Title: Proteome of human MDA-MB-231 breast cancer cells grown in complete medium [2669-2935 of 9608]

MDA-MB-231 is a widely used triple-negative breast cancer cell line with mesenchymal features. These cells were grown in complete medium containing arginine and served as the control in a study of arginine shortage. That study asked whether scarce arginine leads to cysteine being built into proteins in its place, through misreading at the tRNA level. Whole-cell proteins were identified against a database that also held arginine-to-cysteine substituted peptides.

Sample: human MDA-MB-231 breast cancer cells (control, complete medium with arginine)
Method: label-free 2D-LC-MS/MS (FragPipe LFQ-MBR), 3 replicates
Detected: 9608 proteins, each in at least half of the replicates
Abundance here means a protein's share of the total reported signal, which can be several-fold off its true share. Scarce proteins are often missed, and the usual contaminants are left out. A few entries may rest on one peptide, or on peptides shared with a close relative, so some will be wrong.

SNAP29 Synaptosomal-associated protein 29 | 37 ppm
CPPED1 Serine/threonine-protein phosphatase CPPED1 | 37 ppm
WDHD1 WD repeat and HMG-box DNA-binding protein 1 | 37 ppm
RABL6 Rab-like protein 6 | 37 ppm
RPS6KA3 Ribosomal protein S6 kinase alpha-3 | 37 ppm
ARL6IP4 ADP-ribosylation factor-like protein 6-interacting protein 4 | 37 ppm
EVI2B Protein EVI2B | 37 ppm
YY1 Transcriptional repressor protein YY1 | 37 ppm
HSPA14 Heat shock 70 kDa protein 14 | 37 ppm
ASPSCR1 Tether containing UBX domain for GLUT4 | 37 ppm
DERA Deoxyribose-phosphate aldolase | 37 ppm
UTP3 Something about silencing protein 10 | 37 ppm
NCBP3 Nuclear cap-binding protein subunit 3 | 37 ppm
DCUN1D1 DCN1-like protein 1 | 37 ppm
ATL2 Atlastin-2 | 37 ppm
CNOT9 CCR4-NOT transcription complex subunit 9 | 37 ppm
LAS1L Ribosomal biogenesis protein LAS1L | 37 ppm
NDUFB5 NADH dehydrogenase [ubiquinone] 1 beta subcomplex subunit 5, mitochondrial | 37 ppm
MAP7D3 MAP7 domain-containing protein 3 | 37 ppm
GLRX Glutaredoxin-1 | 36 ppm
SNCG Gamma-synuclein | 36 ppm
PPP1R9B Neurabin-2 | 36 ppm
SYNE3 Nesprin-3 | 36 ppm
PRKRA Interferon-inducible double-stranded RNA-dependent protein kinase activator A | 36 ppm
ATP5F1E ATP synthase F(1) complex subunit epsilon, mitochondrial | 36 ppm
NFXL1 NF-X1-type zinc finger protein NFXL1 | 36 ppm
CCNB1 G2/mitotic-specific cyclin-B1 | 36 ppm
RELCH RAB11-binding protein RELCH | 36 ppm
MAPKAPK2 MAP kinase-activated protein kinase 2 | 36 ppm
MEMO1 Protein MEMO1 | 36 ppm
RRAS Ras-related protein R-Ras | 36 ppm
GBP1 Guanylate-binding protein 1 | 36 ppm
NOL3 Nucleolar protein 3 | 36 ppm
PLPBP Pyridoxal phosphate homeostasis protein | 36 ppm
BAIAP2 BAR/IMD domain-containing adapter protein 2 | 36 ppm
RNASEH2A Ribonuclease H2 subunit A | 36 ppm
PTPRS Receptor-type tyrosine-protein phosphatase S | 36 ppm
POLR2C DNA-directed RNA polymerase II subunit RPB3 | 36 ppm
TBC1D4 TBC1 domain family member 4 | 36 ppm
CPD Carboxypeptidase D | 36 ppm
DUSP3 Dual specificity protein phosphatase 3 | 36 ppm
MECR Enoyl-[acyl-carrier-protein] reductase, mitochondrial | 36 ppm
IMUP Immortalization up-regulated protein | 36 ppm
FNDC3B Fibronectin type III domain-containing protein 3B | 36 ppm
SPOUT1 28S rRNA (uridine-N(3))-methyltransferase | 36 ppm
STUB1 E3 ubiquitin-protein ligase CHIP | 36 ppm
SEC24B Protein transport protein Sec24B | 36 ppm
NEK9 Serine/threonine-protein kinase Nek9 | 36 ppm
AIDA Axin interactor, dorsalization-associated protein | 36 ppm
HNRNPLL Heterogeneous nuclear ribonucleoprotein L-like | 36 ppm
COX7C Cytochrome c oxidase subunit 7C, mitochondrial | 36 ppm
RRM1 Ribonucleoside-diphosphate reductase large subunit | 36 ppm
MOV10 Helicase MOV-10 | 36 ppm
SYVN1 E3 ubiquitin-protein ligase synoviolin | 36 ppm
C8orf33 UPF0488 protein C8orf33 | 36 ppm
NDUFB4 NADH dehydrogenase [ubiquinone] 1 beta subcomplex subunit 4 | 36 ppm
ENST00000371740.5 | 36 ppm
STEAP3 Metalloreductase STEAP3 | 36 ppm
GLTP Glycolipid transfer protein | 36 ppm
MRPL16 Large ribosomal subunit protein uL16m | 36 ppm
NDUFV2 NADH dehydrogenase [ubiquinone] flavoprotein 2, mitochondrial | 35 ppm
SAR1B Small COPII coat GTPase SAR1B | 35 ppm
SP100 Nuclear autoantigen Sp-100 | 35 ppm
ADD1 Alpha-adducin | 35 ppm
ENST00000360001.6 | 35 ppm
HLTF Helicase-like transcription factor | 35 ppm
NME3 Nucleoside diphosphate kinase 3 | 35 ppm
AASDHPPT L-aminoadipate-semialdehyde dehydrogenase-phosphopantetheinyl transferase | 35 ppm
GMPPA Mannose-1-phosphate guanylyltransferase regulatory subunit alpha | 35 ppm
SEC11A Signal peptidase complex catalytic subunit SEC11A | 35 ppm
WTAP Pre-mRNA-splicing regulator WTAP | 35 ppm
RPS6KA1 Ribosomal protein S6 kinase alpha-1 | 35 ppm
ARMT1 Damage-control phosphatase ARMT1 | 35 ppm
LAMC2 Laminin subunit gamma-2 | 35 ppm
LXN Latexin | 35 ppm
RIOX2 Ribosomal oxygenase 2 | 35 ppm
ENST00000502399.3 | 35 ppm
YTHDC1 YTH domain-containing protein 1 | 35 ppm
LAMP2 Lysosome-associated membrane glycoprotein 2 | 35 ppm
NOM1 Nucleolar MIF4G domain-containing protein 1 | 35 ppm
XAB2 Pre-mRNA-splicing factor SYF1 | 35 ppm
ENST00000323274.10 | 35 ppm
PIGS GPI-anchor transamidase component PIGS | 35 ppm
TUBGCP3 Gamma-tubulin complex component 3 | 35 ppm
ENST00000388985.4 | 35 ppm
TNFRSF10B Tumor necrosis factor receptor superfamily member 10B | 35 ppm
HMGA2 High mobility group protein HMGI-C | 35 ppm
SAP30BP SAP30-binding protein | 35 ppm
NUDT19 Acyl-coenzyme A diphosphatase NUDT19 | 35 ppm
ENST00000323541.7 | 35 ppm
PPIP5K2 Inositol hexakisphosphate and diphosphoinositol-pentakisphosphate kinase 2 | 35 ppm
SDF2L1 Stromal cell-derived factor 2-like protein 1 | 35 ppm
GOLGA2 Golgin subfamily A member 2 | 35 ppm
OTUD6B Deubiquitinase OTUD6B | 35 ppm
CHMP2B Charged multivesicular body protein 2b | 35 ppm
LRBA Lipopolysaccharide-responsive and beige-like anchor protein | 35 ppm
PHC2 Polyhomeotic-like protein 2 | 35 ppm
RPS19BP1 Active regulator of SIRT1 | 35 ppm
GATD3 Glutamine amidotransferase-like class 1 domain-containing protein 3, mitochondrial | 35 ppm
STRN3 Striatin-3 | 35 ppm
TMEM97 Sigma intracellular receptor 2 | 35 ppm
GABARAPL2 Gamma-aminobutyric acid receptor-associated protein-like 2 | 35 ppm
RBPJ Recombining binding protein suppressor of hairless | 35 ppm
PKN2 Serine/threonine-protein kinase N2 | 35 ppm
POGLUT3 Protein O-glucosyltransferase 3 | 35 ppm
RIN1 Ras and Rab interactor 1 | 34 ppm
PPP1R10 Serine/threonine-protein phosphatase 1 regulatory subunit 10 | 34 ppm
SF3B5 Splicing factor 3B subunit 5 | 34 ppm
TEX10 Testis-expressed protein 10 | 34 ppm
ATP13A3 Polyamine-transporting ATPase 13A3 | 34 ppm
WDR11 WD repeat-containing protein 11 | 34 ppm
GOPC Golgi-associated PDZ and coiled-coil motif-containing protein | 34 ppm
THOC7 THO complex subunit 7 | 34 ppm
AAAS Aladin | 34 ppm
VDAC3 Non-selective voltage-gated ion channel VDAC3 | 34 ppm
NOL10 Nucleolar protein 10 | 34 ppm
RB1 Retinoblastoma-associated protein | 34 ppm
CHCHD6 MICOS complex subunit MIC25 | 34 ppm
GMDS GDP-mannose 4,6 dehydratase | 34 ppm
GGH Gamma-glutamyl hydrolase | 34 ppm
GATAD2A Transcriptional repressor p66-alpha | 34 ppm
NECTIN2 Nectin-2 | 34 ppm
GOLGB1 Golgin subfamily B member 1 | 34 ppm
HAX1 HCLS1-associated protein X-1 | 34 ppm
THUMPD3 tRNA (guanine(6)-N(2))-methyltransferase THUMP3 | 34 ppm
ENST00000254950.11 | 34 ppm
ROCK1 Rho-associated protein kinase 1 | 34 ppm
PARP4 Protein mono-ADP-ribosyltransferase PARP4 | 34 ppm
UBL5 Ubiquitin-like protein 5 | 34 ppm
ERBIN Erbin | 34 ppm
PIN1 Peptidyl-prolyl cis-trans isomerase NIMA-interacting 1 | 34 ppm
NCOR2 Nuclear receptor corepressor 2 | 34 ppm
BOLA3 BolA-like protein 3 | 34 ppm
ENST00000301284.4 | 34 ppm
THOC5 THO complex subunit 5 | 34 ppm
ZC3H4 Zinc finger CCCH domain-containing protein 4 | 34 ppm
COX7A2L Cytochrome c oxidase subunit 7A2-like, mitochondrial | 34 ppm
MGME1 Mitochondrial genome maintenance exonuclease 1 | 34 ppm
NDUFAF4 NADH dehydrogenase [ubiquinone] 1 alpha subcomplex assembly factor 4 | 34 ppm
RRP15 RRP15-like protein | 34 ppm
STX12 Syntaxin-12 | 34 ppm
POLR2L DNA-directed RNA polymerases I, II, and III subunit RPABC5 | 34 ppm
ENST00000279052.6 | 34 ppm
EED Polycomb protein EED | 34 ppm
BABAM1 BRISC and BRCA1-A complex member 1 | 34 ppm
STRN4 Striatin-4 | 34 ppm
CDCP1 CUB domain-containing protein 1 | 34 ppm
ACACB Acetyl-CoA carboxylase 2 | 34 ppm
UQCC1 Ubiquinol-cytochrome c reductase complex assembly factor 1 | 34 ppm
COA7 Cytochrome c oxidase assembly factor 7 | 34 ppm
NDUFB3 NADH dehydrogenase [ubiquinone] 1 beta subcomplex subunit 3 | 34 ppm
RSL24D1 Probable ribosome biogenesis protein RLP24 | 34 ppm
GRN Progranulin | 34 ppm
ISG20 Interferon-stimulated gene 20 kDa protein | 34 ppm
LRP1 Prolow-density lipoprotein receptor-related protein 1 | 34 ppm
JUNB Transcription factor JunB | 34 ppm
BCAR3 Breast cancer anti-estrogen resistance protein 3 | 34 ppm
ACSL1 Long-chain-fatty-acid--CoA ligase 1 | 34 ppm
MTOR Serine/threonine-protein kinase mTOR | 34 ppm
MARCHF5 E3 ubiquitin-protein ligase MARCHF5 | 33 ppm
PRXL2A Peroxiredoxin-like 2A | 33 ppm
TBCEL Tubulin-specific chaperone cofactor E-like protein | 33 ppm
PLD3 5'-3' exonuclease PLD3 | 33 ppm
MAD1L1 Mitotic spindle assembly checkpoint protein MAD1 | 33 ppm
MMP14 Matrix metalloproteinase-14 | 33 ppm
UBE2S Ubiquitin-conjugating enzyme E2 S | 33 ppm
ENST00000406386.3 | 33 ppm
PLCG1 1-phosphatidylinositol 4,5-bisphosphate phosphodiesterase gamma-1 | 33 ppm
ENST00000359920.6 | 33 ppm
PSME3IP1 PSME3-interacting protein | 33 ppm
ENST00000394367.3 | 33 ppm
ZNF525 Zinc finger protein 525 | 33 ppm
ADAM17 Disintegrin and metalloproteinase domain-containing protein 17 | 33 ppm
TMEM245 Transmembrane protein 245 | 33 ppm
DCUN1D4 DCN1-like protein 4 | 33 ppm
ENST00000574807.1 | 33 ppm
EMC8 ER membrane protein complex subunit 8 | 33 ppm
RFC1 Replication factor C subunit 1 | 33 ppm
NIPSNAP2 Protein NipSnap homolog 2 | 33 ppm
PTTG1IP Pituitary tumor-transforming gene 1 protein-interacting protein | 33 ppm
MPHOSPH6 M-phase phosphoprotein 6 | 33 ppm
SCYL2 SCY1-like protein 2 | 33 ppm
ERLEC1 Endoplasmic reticulum lectin 1 | 33 ppm
SH3BGRL Adapter SH3BGRL | 33 ppm
AKAP8 A-kinase anchor protein 8 | 33 ppm
MAIP1 m-AAA protease-interacting protein 1, mitochondrial | 33 ppm
ENST00000368377.4 | 33 ppm
PELO Protein pelota homolog | 33 ppm
ACSS2 Acetyl-coenzyme A synthetase, cytoplasmic | 33 ppm
DCP1A mRNA-decapping enzyme 1A | 33 ppm
MPG DNA-3-methyladenine glycosylase | 33 ppm
TMTC3 Protein O-mannosyl-transferase TMTC3 | 33 ppm
GABARAP Gamma-aminobutyric acid receptor-associated protein | 33 ppm
REXO4 RNA exonuclease 4 | 33 ppm
VCPIP1 Deubiquitinating protein VCPIP1 | 33 ppm
LZTFL1 Leucine zipper transcription factor-like protein 1 | 33 ppm
ABCB6 ATP-binding cassette sub-family B member 6 | 33 ppm
WDR44 WD repeat-containing protein 44 | 33 ppm
MCRIP1 Mapk-regulated corepressor-interacting protein 1 | 33 ppm
KDM3B Lysine-specific demethylase 3B | 33 ppm
CDC42BPB Serine/threonine-protein kinase MRCK beta | 33 ppm
PTPN2 Tyrosine-protein phosphatase non-receptor type 2 | 33 ppm
CMC2 COX assembly mitochondrial protein 2 homolog | 33 ppm
LPCAT1 Lysophosphatidylcholine acyltransferase 1 | 33 ppm
ENST00000355851.4 | 33 ppm
HSF1 Heat shock factor protein 1 | 33 ppm
CCS Copper chaperone for superoxide dismutase | 33 ppm
RRP7A Ribosomal RNA-processing protein 7 homolog A | 33 ppm
MRPS10 Small ribosomal subunit protein uS10m | 33 ppm
NSUN5 28S rRNA (cytosine-C(5))-methyltransferase | 33 ppm
KDM1A Lysine-specific histone demethylase 1A | 33 ppm
TTC19 Tetratricopeptide repeat protein 19, mitochondrial | 33 ppm
FAM114A2 Protein FAM114A2 | 33 ppm
SLC4A1AP Kanadaptin | 33 ppm
PPP2R5E Serine/threonine-protein phosphatase 2A 56 kDa regulatory subunit epsilon isoform | 33 ppm
FIS1 Mitochondrial fission 1 protein | 33 ppm
TMEM30A Cell cycle control protein 50A | 33 ppm
IWS1 Protein IWS1 homolog | 33 ppm
LSG1 Large subunit GTPase 1 homolog | 33 ppm
SEC24A Protein transport protein Sec24A | 33 ppm
OARD1 ADP-ribose glycohydrolase OARD1 | 33 ppm
QTRT2 Queuine tRNA-ribosyltransferase accessory subunit 2 | 33 ppm
AP1S1 AP-1 complex subunit sigma-1A | 32 ppm
PUS1 Pseudouridylate synthase 1 homolog | 32 ppm
TP53BP1 TP53-binding protein 1 | 32 ppm
SDHAF4 Succinate dehydrogenase assembly factor 4, mitochondrial | 32 ppm
NEK7 Serine/threonine-protein kinase Nek7 | 32 ppm
PPWD1 Peptidylprolyl isomerase domain and WD repeat-containing protein 1 | 32 ppm
CDK6 Cyclin-dependent kinase 6 | 32 ppm
APOO MICOS complex subunit MIC26 | 32 ppm
IFIT1 Antiviral innate immune response effector IFIT1 | 32 ppm
RNF126 E3 ubiquitin-protein ligase RNF126 | 32 ppm
MOB4 MOB-like protein phocein | 32 ppm
MRPL23 Large ribosomal subunit protein uL23m | 32 ppm
PIGT GPI-anchor transamidase component PIGT | 32 ppm
LACTB Serine beta-lactamase-like protein LACTB, mitochondrial | 32 ppm
ENST00000410042.1 | 32 ppm
HS1BP3 HCLS1-binding protein 3 | 32 ppm
GNG5 Guanine nucleotide-binding protein G(I)/G(S)/G(O) subunit gamma-5 | 32 ppm
SDE2 Splicing regulator SDE2 | 32 ppm
PDCD2L Programmed cell death protein 2-like | 32 ppm
LSM14A Protein LSM14 homolog A | 32 ppm
WDR74 WD repeat-containing protein 74 | 32 ppm
ENST00000546231.2 | 32 ppm
C11orf54 Ester hydrolase C11orf54 | 32 ppm
MAP7D1 MAP7 domain-containing protein 1 | 32 ppm
PHLDB2 Pleckstrin homology-like domain family B member 2 | 32 ppm
LARS2 Leucine--tRNA ligase, mitochondrial | 32 ppm
MRPS11 Small ribosomal subunit protein uS11m | 32 ppm
GYS1 Glycogen [starch] synthase, muscle | 32 ppm
NFIC Nuclear factor 1 C-type | 32 ppm
DNAAF10 Dynein axonemal assembly factor 10 | 32 ppm
CDS2 Phosphatidate cytidylyltransferase 2 | 32 ppm
SHTN1 Shootin-1 | 32 ppm
GOSR1 Golgi SNAP receptor complex member 1 | 32 ppm
CDK7 Cyclin-dependent kinase 7 | 32 ppm
WDR82 WD repeat-containing protein 82 | 32 ppm
FHL3 Four and a half LIM domains protein 3 | 32 ppm
NSD2 Histone-lysine N-methyltransferase NSD2 | 32 ppm
POLR3A DNA-directed RNA polymerase III subunit RPC1 | 32 ppm
HINT2 Adenosine 5'-monophosphoramidase HINT2 | 32 ppm
TRMT5 tRNA (guanine(37)-N(1))-methyltransferase | 32 ppm
COX20 Cytochrome c oxidase assembly protein COX20, mitochondrial | 32 ppm
SLC27A4 Long-chain fatty acid transport protein 4 | 32 ppm
ZNF775 Zinc finger protein 775 | 32 ppm
NSRP1 Nuclear speckle splicing regulatory protein 1 | 32 ppm
STAG2 Cohesin subunit SA-2 | 32 ppm